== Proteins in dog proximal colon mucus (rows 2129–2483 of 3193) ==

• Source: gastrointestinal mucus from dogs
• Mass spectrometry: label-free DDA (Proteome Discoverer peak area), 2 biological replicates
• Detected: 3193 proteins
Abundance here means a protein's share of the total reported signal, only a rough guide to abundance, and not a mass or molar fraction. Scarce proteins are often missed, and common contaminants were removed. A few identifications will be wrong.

rank	gene_name	name	abundance (ppm)	seen_in
2129	STARD5	StAR related lipid transfer domain containing 5	12	2/2
2130	HACE1	HECT domain and ankyrin repeat containing E3 ubiquitin protein ligase 1	12	1/2
2131	TIGAR	TP53 induced glycolysis regulatory phosphatase	12	1/2
2132	J9NUE0	DnaJ_C domain-containing protein	12	2/2
2133	GOLGA7	Golgin A7	12	1/2
2134	HPCAL1	Hippocalcin like 1	12	2/2
2135	CHDH	Choline dehydrogenase	12	1/2
2136	ACADL	Acyl-CoA dehydrogenase long chain	12	2/2
2137	TMPRSS15	Transmembrane serine protease 15	12	2/2
2138	NMRAL1	NmrA like redox sensor 1	12	1/2
2139	NPC1	NPC intracellular cholesterol transporter 1	12	2/2
2140	CHD4	Chromodomain helicase DNA binding protein 4	12	2/2
2141	CYTH1	Cytohesin 1	12	2/2
2142	TOP2B	DNA topoisomerase 2	12	2/2
2143	TAOK3	TAO kinase 3	12	2/2
2144	FAM91A1	Family with sequence similarity 91 member A1	12	2/2
2145	DOCK1	Dedicator of cytokinesis 1	12	1/2
2146	KCNA10	Potassium voltage-gated channel subfamily A member 10	12	2/2
2147	PRPS2	Phosphoribosyl pyrophosphate synthetase 2	12	1/2
2148	ECI2	Enoyl-CoA delta isomerase 2	12	1/2
2149	GNPAT	Dihydroxyacetone phosphate acyltransferase	12	1/2
2150	A0A5F4DE53	HIG1 domain-containing protein	12	1/2
2151	CYRIA	Family with sequence similarity 49 member A	12	1/2
2152	FERMT1	Fermitin family member 1	12	1/2
2153	MARCHF5	Membrane associated ring-CH-type finger 5	12	1/2
2154	BRCC3	BRCA1/BRCA2-containing complex subunit 3	12	1/2
2155	RAB17	RAB17, member RAS oncogene family	12	1/2
2156	PLPP1	Phospholipid phosphatase 1	12	1/2
2157	EI24	EI24 autophagy associated transmembrane protein	12	1/2
2158	MLPH	Melanophilin	12	2/2
2159	ACSL3	Acyl-CoA synthetase long chain family member 3	12	2/2
2160	ZNF326	Zinc finger protein 326	12	2/2
2161	IBA57	Iron-sulfur cluster assembly factor IBA57	12	2/2
2162	SDF2	Stromal cell derived factor 2	12	1/2
2163	CLIP1	CAP-Gly domain containing linker protein 1	12	2/2
2164	RPS21	40S ribosomal protein S21	12	1/2
2165	USP11	Ubiquitin carboxyl-terminal hydrolase 11	12	1/2
2166	CDK6	Cyclin dependent kinase 6	12	1/2
2167	CDK20	Cyclin dependent kinase 20	12	1/2
2168	CDK9	Cyclin dependent kinase 9	12	1/2
2169	CDK18	Cyclin dependent kinase 18	12	1/2
2170	LCK	Tyrosine-protein kinase	12	1/2
2171	CDK5	Cyclin dependent kinase 5	12	1/2
2172	SRP54	Signal recognition particle 54 kDa protein	12	2/2
2173	MICOS13	MICOS complex subunit MIC13	12	1/2
2174	COPS7A	COP9 signalosome subunit 7A	12	1/2
2175	MCCC1	Methylcrotonoyl-CoA carboxylase 1	12	1/2
2176	ABCF1	ATP binding cassette subfamily F member 1	12	1/2
2177	MRPL13	Mitochondrial ribosomal protein L13	12	1/2
2178	ARPIN	Uncharacterized protein	12	1/2
2179	DOP1B	DOP1 leucine zipper like protein B	12	2/2
2180	A0A5F4C4E1	Amidohydro-rel domain-containing protein	12	1/2
2181	SLC15A1	Solute carrier family 15 member 1	11	1/2
2182	ATP6V1H	V-type proton ATPase subunit H	11	2/2
2183	SART3	Spliceosome associated factor 3, U4/U6 recycling protein	11	2/2
2184	ABCB6	ATP binding cassette subfamily B member 6	11	2/2
2185	SERPINB11	Serpin family B member 11	11	2/2
2186	ATP6V1F	V-type proton ATPase subunit F	11	1/2
2187	RMDN3	Regulator of microtubule dynamics 3	11	1/2
2188	STK25	Protein kinase domain-containing protein	11	2/2
2189	PTP4A2	Protein tyrosine phosphatase 4A2	11	2/2
2190	PTP4A1	Protein tyrosine phosphatase 4A1	11	2/2
2191	BRAP	BRCA1 associated protein	11	1/2
2192	CRYBG1	Crystallin beta-gamma domain containing 1	11	1/2
2193	DYRK3	Dual specificity tyrosine phosphorylation regulated kinase 3	11	1/2
2194	EPB41L2	Erythrocyte membrane protein band 4.1 like 2	11	1/2
2195	ACAD11	Acyl-CoA dehydrogenase family member 11	11	1/2
2196	APOOL	MICOS complex subunit	11	1/2
2197	GALT	Galactose-1-phosphate uridylyltransferase	11	2/2
2198	UMPS	Uridine monophosphate synthetase	11	2/2
2199	FMO4	Dimethylaniline monooxygenase	11	1/2
2200	CNOT1	CCR4-NOT transcription complex subunit 1	11	2/2
2201	ARHGEF6	Rac/Cdc42 guanine nucleotide exchange factor 6	11	2/2
2202	OSBP	Oxysterol-binding protein	11	2/2
2203	LIN7C	Lin-7 homolog C, crumbs cell polarity complex component	11	1/2
2204	HECTD1	HECT domain E3 ubiquitin protein ligase 1	11	1/2
2205	NIT1	Nitrilase 1	11	2/2
2206	GBF1	Golgi brefeldin A resistant guanine nucleotide exchange factor 1	11	1/2
2207	GLA	Alpha-galactosidase	11	2/2
2208	SPPL2A	Signal peptide peptidase like 2A	11	2/2
2209	A0A5F4D709	Galectin	11	1/2
2210	STK38L	Non-specific serine/threonine protein kinase	11	1/2
2211	ECPAS	Ecm29 proteasome adaptor and scaffold	11	2/2
2212	WARS2	Tryptophanyl tRNA synthetase 2, mitochondrial	11	2/2
2213	CGREF1	Uncharacterized protein	11	1/2
2214	FAR2	Fatty acyl-CoA reductase	11	1/2
2215	EPB41L1	Erythrocyte membrane protein band 4.1 like 1	11	1/2
2216	MRPS34	Mitochondrial ribosomal protein S34	11	2/2
2217	ATP6V0D1	V-type proton ATPase subunit	11	2/2
2218	NAA50	N(alpha)-acetyltransferase 50, NatE catalytic subunit	11	2/2
2219	MAP2K3	Mitogen-activated protein kinase kinase 3	11	2/2
2220	SLC37A4	MFS domain-containing protein	11	1/2
2221	HGS	Hepatocyte growth factor-regulated tyrosine kinase substrate	11	2/2
2222	MRPL39	Mitochondrial ribosomal protein L39	11	2/2
2223	SRSF10	Serine and arginine rich splicing factor 10	11	2/2
2224	GK	Uncharacterized protein	11	2/2
2225	CLPX	Caseinolytic mitochondrial matrix peptidase chaperone subunit	11	1/2
2226	MGAT1	Mannosyl (alpha-1,3-)-glycoprotein beta-1,2-N-acetylglucosaminyltransferase	11	1/2
2227	ABHD16A	Abhydrolase domain containing 16A	11	1/2
2228	USP47	Ubiquitin specific peptidase 47	11	1/2
2229	SLC25A21	Solute carrier family 25 member 21	11	2/2
2230	CNPY3	Canopy FGF signaling regulator 3	11	2/2
2231	YES1	Tyrosine-protein kinase	11	1/2
2232	GFAP	Glial fibrillary acidic protein	11	2/2
2233	ESYT1	Extended synaptotagmin 1	11	2/2
2234	ZC3H15	Zinc finger CCCH-type containing 15	11	1/2
2235	TPP1	Tripeptidyl-peptidase 1	11	2/2
2236	CSTF3	Cleavage stimulation factor subunit 3	11	1/2
2237	TRAPPC2L	Trafficking protein particle complex 2 like	11	2/2
2238	CLPP	ATP-dependent Clp protease proteolytic subunit	10	1/2
2239	TRIM16	Uncharacterized protein	10	2/2
2240	ATAD1	ATPase family AAA domain containing 1	10	1/2
2241	MTPAP	Mitochondrial poly(A) polymerase	10	1/2
2242	RAVER1	Uncharacterized protein	10	1/2
2243	PTK2	Protein tyrosine kinase 2	10	2/2
2244	SLC39A4	Solute carrier family 39 member 4	10	2/2
2245	PHPT1	Phosphohistidine phosphatase 1	10	1/2
2246	PCDH1	Protocadherin 1	10	2/2
2247	MRPL4	Mitochondrial ribosomal protein L4	10	1/2
2248	DNAH8	Dynein axonemal heavy chain 8	10	2/2
2249	SNF8	Vacuolar-sorting protein SNF8	10	2/2
2250	TRA2A	Transformer 2 alpha homolog	10	1/2
2251	SATB2	DNA-binding protein SATB	10	1/2
2252	COPS8	CSN8_PSD8_EIF3K domain-containing protein	10	2/2
2253	LAMA3	Laminin subunit alpha 3	10	2/2
2254	GSPT1	G1 to S phase transition 1	10	2/2
2255	GLYCTK	Glycerate kinase	10	2/2
2256	MRPL41	Mitochondrial ribosomal protein L41	10	1/2
2257	RDH11	Retinol dehydrogenase 11	10	1/2
2258	SCO1	SCO cytochrome c oxidase assembly protein 1	10	1/2
2259	CRACR2A	Calcium release activated channel regulator 2A	10	2/2
2260	VBP1	Prefoldin subunit 3	10	1/2
2261	J9P7F4	Uncharacterized protein	10	1/2
2262	SH3GLB1	SH3 domain containing GRB2 like, endophilin B1	10	2/2
2263	ATPAF1	ATP synthase mitochondrial F1 complex assembly factor 1	10	2/2
2264	DCUN1D1	DCN1-like protein	10	2/2
2265	LDAH	Lipid droplet associated hydrolase	10	1/2
2266	TMCO1	Calcium load-activated calcium channel	10	1/2
2267	ERBB3	Erb-b2 receptor tyrosine kinase 3	9.9	2/2
2268	SEL1L	SEL1L adaptor subunit of ERAD E3 ubiquitin ligase	9.9	2/2
2269	COMMD7	COMM domain containing 7	9.9	1/2
2270	C7	Complement C7	9.9	2/2
2271	TJP3	Tight junction protein ZO-3	9.9	1/2
2272	ACIN1	Apoptotic chromatin condensation inducer 1	9.9	2/2
2273	KIF21A	Kinesin family member 21A	9.9	2/2
2274	MICU1	Mitochondrial calcium uptake 1	9.9	1/2
2275	PTRH2	Peptidyl-tRNA hydrolase 2	9.9	1/2
2276	GPLD1	Glycosylphosphatidylinositol specific phospholipase D1	9.9	2/2
2277	DPP9	Dipeptidyl peptidase 9	9.9	2/2
2278	AUP1	AUP1 lipid droplet regulating VLDL assembly factor	9.8	1/2
2279	NQO2	N-ribosyldihydronicotinamide:quinone reductase 2	9.8	2/2
2280	NT5C3B	5'-nucleotidase	9.8	2/2
2281	HECTD3	HECT domain E3 ubiquitin protein ligase 3	9.7	2/2
2282	RP2	Protein XRP2	9.7	2/2
2283	GCC2	GRIP and coiled-coil domain containing 2	9.7	1/2
2284	WDFY1	WD repeat and FYVE domain containing 1	9.7	1/2
2285	CPPED1	Calcineurin like phosphoesterase domain containing 1	9.7	2/2
2286	AP3M1	AP-3 complex subunit mu-1	9.7	2/2
2287	GYG1	Glycogenin 1	9.7	1/2
2288	COQ5	2-methoxy-6-polyprenyl-1,4-benzoquinol methylase, mitochondrial	9.6	2/2
2289	PDE9A	Phosphodiesterase	9.6	1/2
2290	SNAP29	Synaptosome associated protein 29	9.6	1/2
2291	ANO9	Anoctamin	9.6	2/2
2292	CSNK2A2	Casein kinase 2 alpha 2	9.6	2/2
2293	DERL1	Derlin	9.6	2/2
2294	LCMT1	Leucine carboxyl methyltransferase 1	9.6	2/2
2295	PARP12	Poly(ADP-ribose) polymerase family member 12	9.6	1/2
2296	PATJ	InaD-like protein	9.6	1/2
2297	RANBP2	RAN binding protein 2	9.6	1/2
2298	ACSL1	Acyl-CoA synthetase long chain family member 1	9.6	1/2
2299	LARP1	La ribonucleoprotein domain family member 1	9.5	1/2
2300	IST1	IST1 factor associated with ESCRT-III	9.5	2/2
2301	FDXR	NADPH:adrenodoxin oxidoreductase, mitochondrial	9.5	1/2
2302	PLD1	Phospholipase	9.5	2/2
2303	UBTF	Upstream binding transcription factor	9.5	1/2
2304	ARHGEF7	Rho guanine nucleotide exchange factor 7	9.5	2/2
2305	SNX4	Sorting nexin 4	9.5	2/2
2306	TJP1	Tight junction protein ZO-1	9.5	2/2
2307	RMDN1	Regulator of microtubule dynamics 1	9.4	1/2
2308	BTD	Biotinidase	9.4	2/2
2309	SYNE3	Spectrin repeat containing nuclear envelope family member 3	9.4	2/2
2310	A0A5F4CAA5	Uncharacterized protein	9.4	1/2
2311	A0A5F4CBH3	RRM domain-containing protein	9.4	1/2
2312	DLG1	Discs large MAGUK scaffold protein 1	9.4	2/2
2313	NFS1	Aminotran_5 domain-containing protein	9.4	1/2
2314	MPP5	MAGUK p55 subfamily member 5	9.4	2/2
2315	RELA	RELA proto-oncogene, NF-kB subunit	9.4	2/2
2316	STAG2	Stromal antigen 2	9.3	2/2
2317	MRPS17	Uncharacterized protein	9.3	1/2
2318	MRPL50	Mitochondrial ribosomal protein L50	9.3	1/2
2319	COQ9	Ubiquinone biosynthesis protein	9.3	2/2
2320	TMEM181	Transmembrane protein 181	9.3	1/2
2321	ACOT7	Acyl-CoA thioesterase 7	9.2	2/2
2322	TRNT1	tRNA nucleotidyl transferase 1	9.2	1/2
2323	COQ4	Ubiquinone biosynthesis protein COQ4 homolog, mitochondrial	9.2	2/2
2324	RBM26	RNA binding motif protein 26	9.2	1/2
2325	RBM27	Uncharacterized protein	9.2	1/2
2326	CCDC58	Coiled-coil domain containing 58	9.2	2/2
2327	ACSS3	Acyl-CoA synthetase short chain family member 3	9.2	1/2
2328	OBP2B	Lipocln_cytosolic_FA-bd_dom domain-containing protein	9.1	1/2
2329	RAB3GAP1	RAB3 GTPase activating protein catalytic subunit 1	9.1	1/2
2330	LRRFIP1	LRR binding FLII interacting protein 1	9.1	1/2
2331	ACTR10	Actin related protein 10	9.1	2/2
2332	VPS36	Vacuolar protein sorting 36 homolog	9.1	2/2
2333	IER3IP1	Uncharacterized protein	9.1	1/2
2334	LGMN	Legumain	9.1	1/2
2335	NXF1	Nuclear RNA export factor 1	9.1	1/2
2336	SLC9A3	Sodium/hydrogen exchanger	9.1	2/2
2337	CYBRD1	Cytochrome b reductase 1	9	1/2
2338	HIP1R	Huntingtin interacting protein 1 related	9	2/2
2339	CCP110	Centriolar coiled-coil protein 110	9	1/2
2340	NID2	Nidogen 2	9	1/2
2341	COASY	Coenzyme A synthase	9	2/2
2342	GTF2B	General transcription factor IIB	9	2/2
2343	ENDOG	Endonuclease G	8.9	1/2
2344	COG7	Component of oligomeric golgi complex 7	8.9	1/2
2345	FXN	Frataxin	8.9	2/2
2346	CNN1	Calponin	8.8	1/2
2347	CALB1	Calbindin 1	8.8	1/2
2348	GZMB	Granzyme B	8.8	1/2
2349	BCLAF1	BCL2 associated transcription factor 1	8.7	1/2
2350	ATL2	Atlastin GTPase 2	8.7	1/2
2351	COQ6	Ubiquinone biosynthesis monooxygenase COQ6, mitochondrial	8.7	1/2
2352	CHMP6	Charged multivesicular body protein 6	8.7	1/2
2353	SEC62	Translocation protein SEC62	8.7	1/2
2354	CRIP1	Cysteine rich protein 1	8.7	1/2
2355	COMMD9	COMM domain containing 9	8.7	1/2
2356	ITM2C	Integral membrane protein 2C	8.6	2/2
2357	VRK3	VRK serine/threonine kinase 3	8.6	2/2
2358	NUP43	Nucleoporin 43	8.6	1/2
2359	TRPM4	Transient receptor potential cation channel subfamily M member 4	8.6	2/2
2360	MRPL47	Mitochondrial ribosomal protein L47	8.6	1/2
2361	COPS4	COP9 signalosome subunit 4	8.6	1/2
2362	PYCR3	Pyrroline-5-carboxylate reductase	8.6	2/2
2363	SRP72	Signal recognition particle subunit SRP72	8.6	1/2
2364	DDC	Dopa decarboxylase	8.5	1/2
2365	LSM4	U6 snRNA-associated Sm-like protein LSm4	8.5	2/2
2366	ATP8B4	Phospholipid-transporting ATPase	8.5	1/2
2367	UCHL5	Ubiquitin carboxyl-terminal hydrolase	8.5	1/2
2368	PRUNE1	Prune exopolyphosphatase 1	8.4	2/2
2369	F1PM00	Uncharacterized protein	8.4	1/2
2370	SH3GL1	SH3 domain containing GRB2 like 1, endophilin A2	8.4	2/2
2371	FN3KRP	Fructosamine 3 kinase related protein	8.4	1/2
2372	GCNT3	Glucosaminyl (N-acetyl) transferase 3, mucin type	8.3	1/2
2373	RNPS1	RNA binding protein with serine rich domain 1	8.3	2/2
2374	NUP160	Nucleoporin 160	8.3	1/2
2375	AGPAT4	1-acylglycerol-3-phosphate O-acyltransferase 4	8.3	1/2
2376	M6PR	Mannose-6-phosphate receptor, cation dependent	8.3	1/2
2377	HYAL1	Hyaluronidase	8.2	1/2
2378	PALLD	Palladin, cytoskeletal associated protein	8.2	1/2
2379	CSTF2	Cleavage stimulation factor subunit 2	8.2	1/2
2380	GPHN	Molybdopterin molybdenumtransferase	8.2	1/2
2381	SAE1	SUMO1 activating enzyme subunit 1	8.2	1/2
2382	RBM14	RNA binding motif protein 14	8.2	1/2
2383	PSMG2	Proteasome assembly chaperone 2	8.2	2/2
2384	CMBL	Carboxymethylenebutenolidase homolog	8.2	2/2
2385	BAG6	BCL2 associated athanogene 6	8.2	1/2
2386	NMI	N-myc and STAT interactor	8.1	1/2
2387	RTN4IP1	Reticulon 4 interacting protein 1	8.1	2/2
2388	APBB1IP	Amyloid beta precursor protein binding family B member 1 interacting protein	8.1	1/2
2389	EFL1	Elongation factor like GTPase 1	8.1	2/2
2390	ZDHHC13	Palmitoyltransferase	8.1	1/2
2391	EXOC2	Exocyst complex component 2	8.1	2/2
2392	TRAPPC2	Trafficking protein particle complex subunit 2	8.1	1/2
2393	ITPK1	Inositol-tetrakisphosphate 1-kinase	8.1	2/2
2394	SAMD9L	Sterile alpha motif domain containing 9 like	8.1	1/2
2395	VPS45	Vacuolar protein sorting 45 homolog	8	2/2
2396	UBR4	Ubiquitin protein ligase E3 component n-recognin 4	8	1/2
2397	ATP13A1	Cation-transporting ATPase	8	2/2
2398	ADRM1	Oxysterol-binding protein	8	1/2
2399	NUP205	Nucleoporin 205	8	1/2
2400	TMEM120A	Transmembrane protein 120A	8	1/2
2401	FMO5	Dimethylaniline monooxygenase	8	1/2
2402	RPS6KA5	Ribosomal protein S6 kinase	8	2/2
2403	OAS1	2'-5'-oligoadenylate synthetase 1	7.9	1/2
2404	CFI	Complement factor I	7.9	2/2
2405	TM9SF1	Transmembrane 9 superfamily member	7.9	2/2
2406	VARS2	Valyl-tRNA synthetase 2, mitochondrial	7.9	1/2
2407	RBP1	Retinol binding protein 1	7.8	2/2
2408	HCK	Tyrosine-protein kinase	7.8	1/2
2409	LYN	Tyrosine-protein kinase	7.8	1/2
2410	BLVRA	Biliverdin reductase A	7.8	1/2
2411	MBD2	Methyl-CpG binding domain protein 2	7.8	1/2
2412	GFM1	Elongation factor G, mitochondrial	7.8	1/2
2413	CBR4	Carbonyl reductase 4	7.8	1/2
2414	NUP98	Nucleoporin 98	7.8	1/2
2415	FKBP15	Peptidylprolyl isomerase	7.8	2/2
2416	MRPL19	Mitochondrial ribosomal protein L19	7.8	1/2
2417	SDR16C5	Short chain dehydrogenase/reductase family 16C member 5	7.8	2/2
2418	GPAT3	Glycerol-3-phosphate acyltransferase 3	7.8	2/2
2419	ATP5F1D	ATP synthase F1 subunit delta	7.8	1/2
2420	LYRM7	LYR motif containing 7	7.7	2/2
2421	TSG101	Tumor susceptibility 101	7.7	2/2
2422	COG4	Component of oligomeric golgi complex 4	7.7	1/2
2423	RABL6	RAB, member RAS oncogene family like 6	7.7	2/2
2424	DCAF8	DDB1 and CUL4 associated factor 8	7.6	2/2
2425	CXADR	CXADR Ig-like cell adhesion molecule	7.6	1/2
2426	VTN	Uncharacterized protein	7.6	1/2
2427	SCARB1	Scavenger receptor class B member 1	7.6	1/2
2428	RARS2	Arginyl-tRNA synthetase 2, mitochondrial	7.6	1/2
2429	SF3A1	Splicing factor 3a subunit 1	7.5	2/2
2430	GCA	Grancalcin	7.5	1/2
2431	FUCA2	Alpha-L-fucosidase 2	7.5	1/2
2432	GMPR	GMP reductase	7.5	1/2
2433	MAVS	Mitochondrial antiviral signaling protein	7.5	1/2
2434	LBR	Lamin B receptor	7.5	1/2
2435	ANXA1	Annexin	7.5	2/2
2436	NIPSNAP1	Nipsnap homolog 1	7.5	2/2
2437	CAD	Carbamoyl-phosphate synthetase 2, aspartate transcarbamylase, and dihydroorotase	7.4	1/2
2438	ADAM10	ADAM metallopeptidase domain 10	7.4	1/2
2439	PLEKHA1	Pleckstrin homology domain containing A1	7.4	2/2
2440	JAK1	Tyrosine-protein kinase	7.4	1/2
2441	SWAP70	Switching B cell complex subunit SWAP70	7.4	2/2
2442	ARHGAP18	Rho-GAP domain-containing protein	7.4	2/2
2443	WDR11	WD repeat domain 11	7.4	1/2
2444	GCN1	GCN1 activator of EIF2AK4	7.3	1/2
2445	EFNB1	Ephrin B1	7.3	1/2
2446	MTREX	Mtr4 exosome RNA helicase	7.3	1/2
2447	VTA1	Vesicle trafficking 1	7.3	1/2
2448	DNAJB1	DnaJ heat shock protein family (Hsp40) member B1	7.3	1/2
2449	PML	Promyelocytic leukemia	7.3	1/2
2450	RABEP2	Rabaptin, RAB GTPase binding effector protein 2	7.2	1/2
2451	CARS1	Cysteinyl-tRNA synthetase	7.2	2/2
2452	C11H5orf15	Chromosome 11 C5orf15 homolog	7.2	1/2
2453	ACBD5	Acyl-CoA-binding domain-containing protein 5	7.2	2/2
2454	STX4	Syntaxin 4	7.2	1/2
2455	FAM114A1	Family with sequence similarity 114 member A1	7.2	1/2
2456	PSMB7	Proteasome subunit beta	7.2	1/2
2457	GRAMD2B	GRAM domain containing 2B	7.2	1/2
2458	CLPTM1	CLPTM1 regulator of GABA type A receptor forward trafficking	7.2	1/2
2459	DENND10	Family with sequence similarity 45 member A	7.2	2/2
2460	ITPR2	Inositol 1,4,5-trisphosphate receptor type 2	7.2	2/2
2461	ATG5	Autophagy protein 5	7.1	2/2
2462	EPB41	Protein 4.1	7.1	1/2
2463	NUDT16	Nudix hydrolase 16	7.1	1/2
2464	PTPN6	Tyrosine-protein phosphatase non-receptor type	7.1	2/2
2465	FGR	Tyrosine-protein kinase	7.1	1/2
2466	A0A5F4BV60	Peptidyl-prolyl cis-trans isomerase	7.1	1/2
2467	WDR26	WD repeat domain 26	7.1	1/2
2468	SETD3	Protein-histidine N-methyltransferase	7.1	1/2
2469	MRPS28	Mitochondrial ribosomal protein S28	7	2/2
2470	SLC4A1	Anion exchange protein	7	1/2
2471	NAA15	N(alpha)-acetyltransferase 15, NatA auxiliary subunit	7	1/2
2472	HOOK1	Hook microtubule tethering protein 1	7	2/2
2473	DENR	Density-regulated protein	7	1/2
2474	DNAJA1	DnaJ heat shock protein family (Hsp40) member A1	7	2/2
2475	E2RTI9	ACB domain-containing protein	7	1/2
2476	SGSM3	Small G protein signaling modulator 3	6.9	2/2
2477	BCL7C	BAF chromatin remodeling complex subunit BCL7C	6.9	1/2
2478	LSR	Lipolysis stimulated lipoprotein receptor	6.9	1/2
2479	HACD3	Very-long-chain (3R)-3-hydroxyacyl-CoA dehydratase	6.9	2/2
2480	ALYREF	Aly/REF export factor	6.9	2/2
2481	DAO	D-amino acid oxidase	6.9	1/2
2482	UBE2H	Ubiquitin conjugating enzyme E2 H	6.9	2/2
2483	USP10	Ubiquitin carboxyl-terminal hydrolase	6.9	1/2